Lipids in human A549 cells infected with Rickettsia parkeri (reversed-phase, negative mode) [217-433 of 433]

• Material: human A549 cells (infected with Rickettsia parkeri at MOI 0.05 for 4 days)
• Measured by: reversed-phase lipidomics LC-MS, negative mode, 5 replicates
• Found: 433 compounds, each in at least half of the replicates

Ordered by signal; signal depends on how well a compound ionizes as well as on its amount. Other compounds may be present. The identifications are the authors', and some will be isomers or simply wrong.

| rank | metabolite |
| --- | --- |
| 217 | PC 18:1_20:2 |
| 218 | PI 18:1_22:6 |
| 219 | FA 26:2 |
| 220 | PC O-16:1_16:0 |
| 221 | PC 18:1_26:1 |
| 222 | PE O-18:0_20:3 |
| 223 | CL 16:1_16:1_16:1_18:2 |
| 224 | PS 18:1_22:1 |
| 225 | PI O-16:0_18:1 |
| 226 | PE 17:0_18:1 |
| 227 | Cer 18:1;O2/14:0 |
| 228 | PE O-18:2_22:5 |
| 229 | PE 16:0_16:0 |
| 230 | PG 20:4_22:6 |
| 231 | PI 16:0_22:6 |
| 232 | PC 18:1_24:1 |
| 233 | LPE O-18:2 |
| 234 | PE 16:1_16:1 |
| 235 | PC O-18:1_20:4 |
| 236 | SM 44:1;O2 |
| 237 | PE O-18:2_22:1 |
| 238 | PS 18:1_18:2 |
| 239 | PG 18:0_20:3 |
| 240 | PE O-18:1_22:1 |
| 241 | PE 18:1_26:1 |
| 242 | PC 18:1_22:1 |
| 243 | PE 16:1_20:4 |
| 244 | PS 20:0_18:1 |
| 245 | CL 18:1_18:1_18:1_20:3 |
| 246 | PE O-20:1_20:4 |
| 247 | PI 19:1_20:3 |
| 248 | PI O-18:1_20:3 |
| 249 | PS 18:1_20:4 |
| 250 | Cer 18:1;O2/26:0 |
| 251 | PG 18:1_16:2 |
| 252 | PE 20:1_20:4 |
| 253 | PE O-18:0_18:1 |
| 254 | PI O-18:1_20:4 |
| 255 | Cer 18:1;O2/25:0 |
| 256 | SM 42:3;2O |
| 257 | Cer 18:1;O2/18:0 |
| 258 | PC 18:0_20:3 |
| 259 | FA 26:4 |
| 260 | CL 14:0_18:1_16:0_18:1 |
| 261 | PE O-18:2_22:2 |
| 262 | PC 18:1_20:3 |
| 263 | PC O-16:1_20:4 |
| 264 | PG 16:0_16:0 |
| 265 | LPE 20:3 |
| 266 | PI 16:1_18:2 |
| 267 | PE 18:0_22:4 |
| 268 | CL 18:1_18:2_18:2_18:2 |
| 269 | PC 18:0_20:4 |
| 270 | CL 17:1_18:1_18:1_18:2 |
| 271 | PC 16:0_26:1 |
| 272 | PG O-18:1_16:0 |
| 273 | CL 16:1_18:1_18:1_20:4 |
| 274 | PE 22:1_20:4 |
| 275 | FA 17:0 |
| 276 | PI 18:1_22:5 |
| 277 | PC O-18:0_20:4 |
| 278 | CL 16:1_18:1_17:1_18:2 |
| 279 | PE 22:0_20:4 |
| 280 | PC O-18:0_20:3 |
| 281 | CL 16:1_16:1_18:2_18:2 |
| 282 | PE O-18:2_22:4 |
| 283 | LPE 24:1 |
| 284 | PE O-18:1_24:6 |
| 285 | PE 16:1_18:2 |
| 286 | PG 22:5_22:5 |
| 287 | PG 18:1_22:4 |
| 288 | LPE O-16:0 |
| 289 | PC 26:0_16:1 |
| 290 | PE 17:0_16:1 |
| 291 | PE O-16:2_16:1 |
| 292 | LPS 18:0 |
| 293 | CL 16:1_18:1_16:1_20:4 |
| 294 | PG 14:0_22:6 |
| 295 | PE 20:0_20:4 |
| 296 | PI 18:1_20:5 |
| 297 | PC 14:1_16:1 |
| 298 | PG 22:4_22:6 |
| 299 | PE 17:0_20:4 |
| 300 | PC O-16:1_18:2 |
| 301 | PC 17:0_18:1 |
| 302 | PE 16:0_20:5 |
| 303 | PG O-16:0_18:2 |
| 304 | PE O-17:1_20:3 |
| 305 | PC 18:1_24:2 |
| 306 | FA 22:5 |
| 307 | CL 18:1_18:2_18:1_20:3 |
| 308 | PI 16:1_20:4 |
| 309 | PA 18:1_18:1 |
| 310 | PE O-17:1_18:1 |
| 311 | PE 26:0_18:1 |
| 312 | PI 18:1_19:2 |
| 313 | CL 15:0_18:1_16:1_18:1 |
| 314 | LPI 20:3 |
| 315 | PI O-16:0_20:3 |
| 316 | PC 26:0_18:1 |
| 317 | PC O-22:0_18:1 |
| 318 | LPE 24:0 |
| 319 | PE 18:0_18:0 |
| 320 | FA 24:4 |
| 321 | LPE 22:6 |
| 322 | PC O-16:1_20:3 |
| 323 | PI O-16:0_20:4 |
| 324 | PE 18:1_22:3 |
| 325 | PC 16:0_24:1 |
| 326 | FA 24:3 |
| 327 | PA 16:0_16:1 |
| 328 | PE O-18:1_16:0 |
| 329 | PG 16:1_20:4 |
| 330 | PC O-18:2_20:4 |
| 331 | PC O-16:0_22:6 |
| 332 | PE 18:1_22:2 |
| 333 | SM 44:3;O2 |
| 334 | PI 20:0_20:3 |
| 335 | PC 18:1_16:0;O |
| 336 | PE O-20:1_20:3 |
| 337 | PE 22:0_16:1 |
| 338 | FA 26:5 |
| 339 | FA 24:5 |
| 340 | PE O-16:1_17:1 |
| 341 | PE O-16:0_22:1 |
| 342 | PI 19:0_20:3 |
| 343 | PE 14:0_16:0 |
| 344 | PC 16:0_26:0 |
| 345 | LPE O-22:1 |
| 346 | PG 14:0_16:1 |
| 347 | CL 17:0_18:1_16:1_18:1 |
| 348 | PE 16:0_18:3 |
| 349 | CL 14:0_16:1_16:1_16:1 |
| 350 | PE 18:1_19:1 |
| 351 | PC O-18:1_20:2 |
| 352 | CL 14:0_18:1_14:0_18:1 |
| 353 | PC O-18:1_20:3 |
| 354 | PI O-18:0_20:3 |
| 355 | CL 16:1_18:1_18:2_20:4 |
| 356 | LPE 22:0 |
| 357 | PI 19:1_20:4 |
| 358 | LPE O-18:0 |
| 359 | PE O-18:0_22:3 |
| 360 | PC 18:1_22:2 |
| 361 | CL 15:0_16:1_17:1_17:1 |
| 362 | PC 18:1_19:1 |
| 363 | PI 20:1_20:1 |
| 364 | PE 26:0_20:4 |
| 365 | SM 42:2;3O |
| 366 | PS 16:1_16:1 |
| 367 | PE O-16:1_16:0 |
| 368 | PS 16:0_16:2 |
| 369 | PA 16:1_16:1 |
| 370 | HBMP 16:0_18:1_18:1 |
| 371 | PG 16:2_22:6 |
| 372 | CL 16:1_18:2_18:2_18:2 |
| 373 | PA 16:1_18:1 |
| 374 | PG 18:3_22:6 |
| 375 | LPE 22:1 |
| 376 | CL 16:1_16:1_16:1_17:1 |
| 377 | PE 14:0_16:1 |
| 378 | PE O-18:1_24:5 |
| 379 | PI 20:3_18:0;O |
| 380 | PE 24:0_20:3 |
| 381 | PE 20:0_20:3 |
| 382 | SM 32:0;O2 |
| 383 | HBMP 18:0_16:1_20:2 |
| 384 | PI O-18:1_16:1 |
| 385 | PE 19:0_20:4 |
| 386 | PC O-18:1_16:0 |
| 387 | PC 18:1_22:3 |
| 388 | PE O-22:1_20:4 |
| 389 | ST 27:0;O;S |
| 390 | PC 20:1_20:3 |
| 391 | PE 23:0_18:1 |
| 392 | CL 16:1_17:1_16:1_18:2 |
| 393 | SM 40:1;3O |
| 394 | LPS 18:1 |
| 395 | PC 14:0_14:1 |
| 396 | LPE 16:1 |
| 397 | PE O-18:0_22:1 |
| 398 | PE 25:0_18:1 |
| 399 | PI 16:0_14:1 |
| 400 | HBMP 16:0_18:1_20:1 |
| 401 | PG 14:0_16:0 |
| 402 | PG 16:1_18:3 |
| 403 | PI 18:0_20:4;O |
| 404 | FA 26:3 |
| 405 | LPG 18:1 |
| 406 | PA 14:0_16:1 |
| 407 | LPS 24:0 |
| 408 | CL 18:0_18:1_18:1_18:1 |
| 409 | PE 25:0_16:1 |
| 410 | CL 16:0_18:1_18:0_18:1 |
| 411 | CL 18:1_18:2_18:2_20:3 |
| 412 | LPE 26:1 |
| 413 | PE 20:4_18:0;O |
| 414 | PC 18:0_22:3 |
| 415 | LPE 18:2 |
| 416 | SM 40:2;2O |
| 417 | SM 30:1;O2 |
| 418 | LPS 24:1 |
| 419 | HBMP 16:1_18:1_22:6 |
| 420 | PC O-20:0_20:4 |
| 421 | LPE 18:3 |
| 422 | PG O-14:0_16:0 |
| 423 | LPE O-19:1 |
| 424 | PC 16:1_18:0;O |
| 425 | LPE 22:3 |
| 426 | LPE 24:2 |
| 427 | CL 17:0_18:1_18:1_18:1 |
| 428 | PG 16:1_16:2 |
| 429 | LPS 22:0 |
| 430 | LPE 22:4 |
| 431 | PC 16:1_16:0;O |
| 432 | LPE 17:0 |
| 433 | PG O-16:1_14:0 |